## Phosphatidylinositol N-acetylglucosaminyltransferase subunit Q (Pigq), Mus musculus

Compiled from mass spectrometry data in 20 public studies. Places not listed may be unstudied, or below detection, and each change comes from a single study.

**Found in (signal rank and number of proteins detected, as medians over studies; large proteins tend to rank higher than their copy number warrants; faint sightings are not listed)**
  IMG microglial cells [rank 3000 of 7300 (1 study)]
  spleen [rank 3800 of 8100 (4 studies, 1500 to 5700)]
  hippocampal neurons [rank 3900 of 8000 (1 study)]
  MIN6 cells [rank 4400 of 8300 (1 study)]
  spinal cord neural stem cells [rank 3700 of 5400 (1 study)]
  bone marrow [rank 4600 of 7600 (2 studies, 4000 to 5200)]
  spinal cord macrophages [rank 4900 of 8400 (1 study)]
  kidney [rank 5400 of 9000 (2 studies, 4600 to 6300)]
  hepatoma cells [rank 5800 of 8600 (1 study)]

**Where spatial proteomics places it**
  endoplasmic reticulum and golgi apparatus [E14TG2a cells]

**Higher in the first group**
  activated vs naive, in primary B cells from mouse lymph nodes: quantified only in Activated control (n=3)
  LPS and IL-4 (24 h) vs naive, in CD19+ B cells sorted from lymph nodes of adult C57BL/6 mice: 7.1× (n=3)
  CD3/CD28 activation for 24 h vs non-stimulated, empty vector, in primary CD4+ T cells from mice transduced with an empty vector: 3.1× (n=4)
  CD3/CD28 activation for 48 h vs non-stimulated, empty vector, in primary CD4+ T cells from mice transduced with an empty vector: 4.5× (n=4)
  wild-type C. rodentium-attached cells (6 dpi) vs uninfected, in EpCAM+ colonic epithelial cells sorted from distal colon of C57BL/6 mice: 1.5× (n=3)
  CRM12 C. rodentium-attached cells (6 dpi) vs uninfected, in EpCAM+ colonic epithelial cells sorted from distal colon of C57BL/6 mice: 1.4× (n=3)
  CYLD-deficient vs wild-type, day 4 of reprogramming, in mouse embryonic fibroblasts and early iPSC colonies during reprogramming with Yamanaka factors: 1.7× (n=3)
  4 weeks vs 1 week of age, in kidney of C57BL/6J mice: 1.5× (n=10)

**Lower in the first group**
  GATA-2 -77 enhancer mutant vs wild type, in FACS-sorted blood progenitor cells from mice: 2.7× (n=3)
  adenine-induced chronic kidney disease vs control diet, both vehicle-treated, in tibial bone marrow of adult male C57BL/6JCrl mice: 1.6× (n=5)
  high-fat diet vs normal chow diet, in interscapular brown adipose tissue of mice: 1.5× (n=4)
  4 weeks vs 1 week of age, in spleen of C57BL/6J mice: 1.9× (n=10)
  8 weeks vs 4 weeks of age, in spleen of C57BL/6J mice: 2.9× (n=10)